Homo sapiens U2AF1 (Splicing factor U2AF 35 kDa subunit) [Q01081] (entries 1 to 284 of 853)

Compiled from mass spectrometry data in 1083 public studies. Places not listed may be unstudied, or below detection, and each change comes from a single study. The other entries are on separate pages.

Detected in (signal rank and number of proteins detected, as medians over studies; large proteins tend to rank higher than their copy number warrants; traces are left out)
  IMR-90 cells; #110 of 7500 (1 study)
  HMC3 cells; #120 of 8100 (2 studies, 87 to 150)
  MAST109 cells; #180 of 8700 (1 study)
  Mast97 cells; #200 of 8700 (1 study)
  KCNR cells; #220 of 8700 (1 study)
  Flp-In 293 cells; #250 of 7700 (1 study)
  NLF cells; #180 of 3600 (1 study)
  Huh7 xenograft tumor (Homo sapiens with Mus musculus); #210 of 4400 (1 study)
  NBL-S cells; #200 of 3900 (1 study)
  TIG-3 cells; #300 of 6700 (1 study)
  Merkel cell carcinoma xenograft tumor (Homo sapiens with Mus musculus); #370 of 11000 (1 study)
  telencephalic organoids; #280 of 5900 (1 study)
  NCI-H23 cells; #270 of 5400 (2 studies, 180 to 360)
  KM12C cells; #300 of 6800 (1 study)
  KM12SM cells; #300 of 6700 (1 study)
  LP-1 cells; #340 of 8100 (1 study)
  PSN1 cells; #370 of 8900 (1 study)
  NCI-H660 cells; #410 of 9500 (1 study)
  OPM-2 cells; #390 of 8100 (1 study)
  neurons; #330 of 5800 (1 study)
  trophectoderm-like cells; #400 of 8600 (1 study)
  EBC-1 cells; #300 of 5000 (2 studies, 210 to 400)
  double-positive cells; #330 of 5800 (1 study)
  medulloblastoma tumor; #400 of 8300 (1 study)
  hESC-derived organoids; #380 of 7200 (1 study)
  patient-derived glioblastoma cells; #280 of 4100 (1 study)
  intermediate monocytes; #300 of 4100 (1 study)
  AML cells; #360 of 5800 (4 studies, 140 to 2100)
  ventricular zone; #240 of 2600 (1 study)
  H460 cells; #330 of 4800 (2 studies, 270 to 380)
  HEK293 Flp-In cells; #460 of 8400 (1 study)
  peripheral blood leukemia cells; #370 of 5500 (1 study)
  CD8+ CAR-T cells; #400 of 6400 (1 study)
  neural progenitor cells; #380 of 5700 (3 studies, 270 to 390)
  embryonic stem cells; #420 of 7100 (6 studies, 310 to 1900)
  DU145 cells; #400 of 6200 (2 studies, 290 to 520)
  HEL cells; #380 of 5500 (1 study)
  OECM-1 cells; #420 of 6700 (1 study)
  OV231 cells; #440 of 7200 (1 study)
  LPS141 cells; #470 of 8200 (1 study)
  peripheral blood AML blasts; #390 of 5500 (1 study)
  AML blasts; #400 of 5800 (2 studies, 370 to 440)
  T-REx-293 cells; #450 of 7100 (2 studies, 190 to 720)
  H1975 cells; #300 of 3000 (1 study)
  prostate cancer cells; #500 of 8400 (2 studies, 330 to 670)
  KMS-34 cells; #370 of 4700 (1 study)
  QBI-293 cells; #460 of 7000 (1 study)
  cortical plate; #280 of 2600 (1 study)
  BE(2)-C cells; #330 of 3500 (1 study)
  OVCAR-3 cells; #480 of 7300 (3 studies, 440 to 740)
  LGG275 astrocytoma cells; #410 of 5300 (1 study)
  colon organoids; #400 of 4800 (2 studies, 320 to 470)
  iPSC-derived dopaminergic neurons; #540 of 8800 (1 study)
  UT-7 cells; #440 of 5900 (1 study)
  Jurkat cells; #460 of 6200 (15 studies, middle half 390 to 610)
  lymphoma cell lines; #560 of 9100 (1 study)
  Flp-In T-REx 293 cells; #540 of 8300 (1 study)
  H1299 cells; #460 of 5900 (2 studies, 430 to 490)
  LS180 cells; #620 of 11000 (1 study)
  mobilized peripheral blood CD34+ cells; #550 of 8300 (1 study)
  HD-MB03 cells; #400 of 4300 (2 studies, 280 to 510)
  skin tumor; #360 of 3500 (2 studies, 340 to 370)
  HAP1 cells; #510 of 7100 (9 studies, middle half 460 to 620)
  SK-MEL-147 cells; #540 of 8000 (1 study)
  fibroblasts; #520 of 7300 (3 studies, 420 to 1000)
  NCI-H292 cells; #470 of 6000 (1 study)
  HEK293 cells; #480 of 6000 (45 studies, middle half 320 to 840)
  stem cell-derived islets; #420 of 4700 (1 study)
  SW620 cells; #510 of 6500 (5 studies, 280 to 610)
  acute myeloid leukemia cells; #410 of 4300 (1 study)
  leukemic stem/progenitor cells; #560 of 7800 (1 study)
  BLM cells; #560 of 7700 (1 study)
  MV4-11 cells; #490 of 6000 (5 studies, 420 to 820)
  HMy2.C1R cells; #560 of 7700 (1 study)
  jejunal enteroids; #530 of 6700 (1 study)
  KYSE-270 cells; #590 of 8300 (1 study)
  SK-N-BE(2)-C cells; #440 of 4700 (1 study)
  H9 embryonic stem cells; #440 of 4600 (1 study)
  SK-MEL-239 cells; #450 of 4700 (1 study)
  MM.1S cells; #490 of 5600 (8 studies, middle half 390 to 760)
  SK-MEL-2 cells; #590 of 8000 (1 study)
  medulloblastoma; #580 of 7700 (2 studies, 390 to 770)
  CHP-212 cells; #290 of 1900 (1 study)
  KG-1 cells; #520 of 6000 (1 study)
  bone marrow plasma cells; #420 of 3900 (1 study)
  jejunal enterocytes; #530 of 6200 (1 study)
  LUHMES cells; #460 of 4700 (2 studies, 210 to 720)
  brain organoids (Homo sapiens with Oropouche virus); #500 of 5200 (1 study)
  CD34+ bone marrow cells; #450 of 4100 (1 study)
  SW480 cells; #610 of 7400 (6 studies, 240 to 1200)
  SW1463 cells; #650 of 8600 (1 study)
  blastocyst; #540 of 5800 (1 study)
  T-ALL cells; #490 of 4800 (2 studies, 270 to 700)
  K562 cells; #540 of 5800 (19 studies, middle half 470 to 800)
  SU.86.86 cells; #640 of 7900 (1 study)
  melanoma; #620 of 7300 (3 studies, 580 to 3100)
  brain endothelial cells; #670 of 8500 (1 study)
  SK-BR-3 cells; #540 of 5600 (3 studies, 400 to 2500)
  HT-1080 cells; #520 of 5000 (5 studies, 390 to 1200)
  PANC-1 cells; #560 of 5900 (7 studies, 380 to 2600)
  RS4;11 cells; #560 of 5800 (1 study)
  iPSC-derived neurons; #610 of 6800 (6 studies, 280 to 5300)
  transplanted colon organoids; #510 of 4700 (1 study)
  OCI-AML2 cells; #540 of 5200 (2 studies, 470 to 620)
  DLD-1 cells; #610 of 6600 (5 studies, 320 to 1000)
  MEG-01 cells; #650 of 7300 (2 studies, 300 to 1000)
  SK-N-BE(2) cells; #570 of 5600 (1 study)
  jejunal mucosa; #620 of 6400 (1 study)
  iPSC-derived podocytes; #450 of 3400 (1 study)
  Mono-Mac-6 cells; #600 of 6000 (1 study)
  CuFi-5 cells; #470 of 3700 (1 study)
  PLB-985 cells; #600 of 5900 (1 study)
  EA.hy926 cells; #690 of 7900 (2 studies, 420 to 970)
  U251 cells; #640 of 6600 (2 studies, 490 to 780)
  HEK293T cells (Homo sapiens with Severe acute respiratory syndrome coronavirus 2); #570 of 5200 (1 study)
  A431 cells; #700 of 7900 (3 studies, 650 to 1100)
  kidney endothelial cells; #720 of 8500 (1 study)
  JeKo-1 cells; #580 of 5500 (1 study)
  NB4 cells; #610 of 6000 (1 study)
  naive T cells; #580 of 5400 (1 study)
  IMR-32 cells; #450 of 3200 (1 study)
  hTERT-BJ-5ta fibroblasts; #380 of 2300 (1 study)
  THP-1 cells; #550 of 4600 (16 studies, middle half 410 to 950)
  THP-1 cells (Homo sapiens with Semliki Forest virus); #560 of 4900 (1 study)
  induced hepatocytes; #620 of 5900 (1 study)
  OV81.2 cells; #690 of 7200 (1 study)
  RPMI-8226 cells; #560 of 4900 (3 studies, 490 to 1000)
  ML-2 cells; #620 of 5800 (1 study)
  HK-2 cells; #550 of 4600 (2 studies, 510 to 590)
  memory T cells; #610 of 5500 (1 study)
  lung endothelial cells; #760 of 8500 (1 study)
  Kasumi-1 cells; #560 of 4500 (3 studies, 360 to 1300)
  HEK293T cells; #600 of 5100 (42 studies, middle half 430 to 920)
  KG-1a cells; #650 of 6000 (1 study)
  HGEK-16 gingival keratinocytes (Homo sapiens with Aggregatibacter actinomycetemcomitans); #490 of 3300 (1 study)
  SH-SY5Y cells; #730 of 7300 (12 studies, middle half 430 to 1100)
  HEL92.1.7 cells; #650 of 5800 (1 study)
  colorectal cancer organoids; #680 of 6200 (3 studies, 410 to 3100)
  MOLM-13 cells; #660 of 5800 (3 studies, 220 to 700)
  MM6 cells; #670 of 5900 (1 study)
  293T cells (Homo sapiens with Severe acute respiratory syndrome coronavirus 2); #760 of 7600 (1 study)
  CD4+ T cells; #630 of 5200 (4 studies, 230 to 940)
  HT-29 cells; #740 of 7100 (6 studies, 230 to 1600)
  HGEK-16 gingival keratinocytes (Homo sapiens with Aggregatibacter aphrophilus with Aggregatibacter actinomycetemcomitans); #500 of 3300 (1 study)
  thymus; #490 of 3100 (1 study)
  cardiac endothelial cells; #810 of 8400 (1 study)
  SU-DIPGXIII cells; #450 of 2600 (1 study)
  vertebra; #670 of 5700 (1 study)
  HGEK-16 gingival keratinocytes; #490 of 3100 (1 study)
  induced regulatory T cells; #520 of 3500 (1 study)
  BEAS-2B cells; #640 of 5200 (2 studies, 380 to 900)
  H4 cells; #640 of 5100 (1 study)
  iPSC-derived cardiac cells; #740 of 6800 (1 study)
  HUVEC-CS cells; #690 of 5900 (1 study)
  Ishikawa cells; #740 of 6800 (1 study)
  Huh7 cells; #770 of 7400 (9 studies, middle half 560 to 920)
  MIA PaCa-2 cells; #670 of 5600 (10 studies, middle half 450 to 1100)
  THP-1 macrophages; #640 of 4900 (9 studies, middle half 540 to 970)
  AGS cells; #660 of 5300 (3 studies, 620 to 1200)
  exocrine pancreas; #750 of 6700 (1 study)
  HEK293T cells (Homo sapiens with Human immunodeficiency virus 1); #260 of 800 (1 study)
  SEM cells; #830 of 8100 (1 study)
  EOL-1 cells; #700 of 5900 (1 study)
  PL-21 cells; #700 of 5700 (1 study)
  activated CD4+ T cells; #540 of 3400 (1 study)
  VL-17A cells; #720 of 6100 (1 study)
  choroid plexus organoids; #740 of 6300 (1 study)
  SIG-M5 cells; #720 of 5800 (1 study)
  Ramos cells; #760 of 6600 (3 studies, 540 to 1300)
  SK-N-BE(2) cells (Homo sapiens with Human alphaherpesvirus 3); #700 of 5600 (1 study)
  glioblastoma stem cells; #550 of 3400 (1 study)
  H441 cells; #820 of 7600 (3 studies, 540 to 940)
  AMO-1 cells; #600 of 3900 (2 studies, 440 to 750)
  iPSC-derived cardiomyocytes; #760 of 6200 (5 studies, 380 to 920)
  liver endothelial cells; #880 of 8400 (1 study)
  A549 cells (Homo sapiens with Influenza A virus); #810 of 7100 (4 studies, 630 to 1300)
  Huh1 cells; #740 of 5900 (2 studies, 530 to 950)
  BT40 cells; #660 of 4600 (1 study)
  CD34+ hematopoietic stem/progenitor cells; #820 of 7000 (1 study)
  MOLT-4 cells; #700 of 5000 (1 study)
  OCI-AML5 cells; #760 of 5900 (1 study)
  HGEK-16 gingival keratinocytes (Homo sapiens with Aggregatibacter aphrophilus); #570 of 3300 (1 study)
  naive B cells; #570 of 3300 (2 studies, 520 to 630)
  KBM-7 cells; #880 of 7500 (1 study)
  liver sinusoidal endothelial cells; #830 of 6800 (1 study)
  adipose-derived stem cells; #560 of 3100 (1 study)
  T cells; #640 of 4000 (7 studies, 260 to 1400)
  A549-ACE2 cells (Homo sapiens with Severe acute respiratory syndrome coronavirus 2); #750 of 5400 (2 studies, 580 to 920)
  glioblastoma cells; #840 of 6800 (4 studies, 390 to 2000)
  293T cells; #750 of 5400 (2 studies, 680 to 820)
  DKFZ-BT40 cells; #770 of 5600 (1 study)
  A549-ACE2 cells; #760 of 5400 (2 studies, 560 to 950)
  triple-negative breast cancer cells; #490 of 2300 (1 study)
  articular chondrocytes; #880 of 7200 (1 study)
  SaOS-2 cells; #760 of 5400 (2 studies, 63 to 1400)
  D283 Med cells; #1000 of 9600 (1 study)
  SW48 cells; #600 of 3400 (1 study)
  SCaBER cells; #760 of 5400 (1 study)
  MFM223 and MDA-MB-231 cells; #870 of 6900 (1 study)
  COR-L24 cells; #970 of 8500 (1 study)
  SD-1 cells; #800 of 5700 (1 study)
  SQ20B cells; #600 of 3200 (1 study)
  endothelial colony forming cells; #960 of 8300 (1 study)
  glioma stem cells; #890 of 7000 (1 study)
  organotypic epidermis; #870 of 6700 (1 study)
  OCI-AML3 cells; #700 of 4300 (3 studies, 390 to 700)
  RPE1 cells; #720 of 4600 (3 studies, 610 to 960)
  MUTZ-3 cells; #690 of 4200 (1 study)
  SNU-387 cells; #850 of 6300 (2 studies, 670 to 1000)
  EGI-1 cells; #810 of 5800 (1 study)
  HepG2 cells; #860 of 6400 (18 studies, middle half 600 to 1500)
  SCC61 cells; #620 of 3300 (1 study)
  iPSC-derived myoblasts; #820 of 5700 (1 study)
  NCI-H1650 cells; #630 of 3300 (1 study)
  92-1 cells; #590 of 2900 (1 study)
  ChiPS4 cells; #670 of 3900 (1 study)
  HL-60 cells; #800 of 5400 (5 studies, 520 to 1800)
  HCT116 cells; #800 of 5400 (26 studies, middle half 530 to 960)
  22Rv1 cells; #780 of 5100 (9 studies, middle half 650 to 1800)
  OMM2.5 cells; #630 of 3400 (1 study)
  PANC-1 and stellate cell co-culture; #520 of 2200 (1 study)
  NCI-H2030 cells; #880 of 6500 (2 studies, 730 to 1000)
  KM12L4a cells; #830 of 5600 (1 study)
  U2OS cells; #890 of 6500 (14 studies, middle half 590 to 1200)
  epithelial cells; #590 of 2900 (1 study)
  umbilical cord blood; #520 of 2200 (1 study)
  astrocytes; #700 of 4000 (3 studies, 590 to 1400)
  gastric cancer cell lines; #970 of 7500 (1 study)
  blood outgrowth endothelial cells; #1000 of 8300 (1 study)
  gingival fibroblasts (Homo sapiens with Human alphaherpesvirus 1); #810 of 5200 (1 study)
  JSQ-3 cells; #640 of 3300 (1 study)
  intracellular in epithelial cells (Pseudomonas aeruginosa with Homo sapiens); #730 of 4200 (1 study)
  CD4+ CAR-T cells; #810 of 5100 (1 study)
  LS174T cells; #780 of 4700 (2 studies, 590 to 960)
  LNCaP cells; #800 of 5000 (8 studies, middle half 710 to 920)
  MCF-7 cells; #780 of 4700 (25 studies, middle half 610 to 1200)
  SF188 cells; #600 of 2800 (1 study)
  ACH-3P cells; #580 of 2600 (1 study)
  SK-HEP-1 cells; #700 of 3600 (1 study)
  SK-MEL-28 cells; #970 of 7000 (2 studies, 840 to 1100)
  blood neutrophils; #740 of 4000 (6 studies, 290 to 2200)
  A549-ACE2 cells (Homo sapiens with Severe acute respiratory syndrome-related coronavirus); #880 of 5700 (1 study)
  DKFZ-BT66 cells; #880 of 5700 (1 study)
  epidermal keratinocytes; #640 of 2900 (3 studies, 500 to 1100)
  SKOV3-IP1 cells; #930 of 6300 (1 study)
  esophagus; #900 of 5800 (3 studies, 460 to 2700)
  fibroblasts (Homo sapiens with Murine respirovirus); #1000 of 7300 (1 study)
  hCMEC/D3 cells; #870 of 5500 (2 studies, 670 to 1100)
  peripheral blood leukocytes; #750 of 4100 (1 study)
  sputum; #510 of 1800 (1 study)
  HUVEC; #940 of 6300 (6 studies, 650 to 2900)
  colon cancer cells; #930 of 6100 (1 study)
  ME-1 cells; #910 of 5800 (1 study)
  143B cells; #800 of 4500 (1 study)
  RCC4 cells; #950 of 6300 (1 study)
  HCT-15 cells; #920 of 5900 (2 studies, 400 to 1400)
  pluripotent stem cells; #900 of 5600 (1 study)
  iPSC-derived endothelial cells; #990 of 6700 (1 study)
  Huh7 cells (Homo sapiens with Severe acute respiratory syndrome coronavirus 2); #930 of 5900 (2 studies, 880 to 980)
  chronic lymphocytic leukemia cells; #730 of 3600 (2 studies, 630 to 840)
  astrocytes (Homo sapiens with Human immunodeficiency virus 1 with Severe acute respiratory syndrome coronavirus 2); #910 of 5600 (1 study)
  1321N1 cells; #1300 of 11000 (1 study)
  AC16 cells (Homo sapiens with Severe acute respiratory syndrome coronavirus 2); #820 of 4400 (1 study)
  A431/CCKBR cells; #740 of 3500 (1 study)
  bone marrow mesenchymal progenitor cells; #740 of 3500 (1 study)
  low-grade serous ovarian carcinoma cell lines; #930 of 5500 (1 study)
  cerebral organoids; #960 of 5700 (6 studies, 510 to 1200)
  iPSC-derived midbrain progenitor cells; #1000 of 6700 (1 study)
  RKO cells; #980 of 5900 (7 studies, 650 to 2000)
  ovary; #760 of 3600 (2 studies, 440 to 1100)
  MDA-MB-231 cells; #860 of 4500 (33 studies, middle half 580 to 1400)
  MD55A3 cells; #1100 of 7700 (1 study)
  aortic endothelial cells; #1000 of 6100 (2 studies, 720 to 1300)
  HBEC3-KT cells; #870 of 4600 (1 study)
  prostate cancer organoids; #1100 of 7100 (1 study)
  pelvis; #950 of 5400 (1 study)
  coronary artery endothelial cells; #890 of 4700 (3 studies, 400 to 950)
  A375 cells; #1000 of 6100 (11 studies, middle half 660 to 1300)
  iPSC-derived astrocytes (Homo sapiens with JC polyomavirus); #1100 of 7600 (1 study)
  C-28/I2 cells; #810 of 3800 (1 study)
  oral squamous cell carcinoma; #890 of 4600 (1 study)
  H1688 cells; #610 of 2200 (1 study)
  LS1034 cells; #1200 of 7900 (1 study)
  MelJuSo cells; #940 of 5000 (2 studies, 840 to 1000)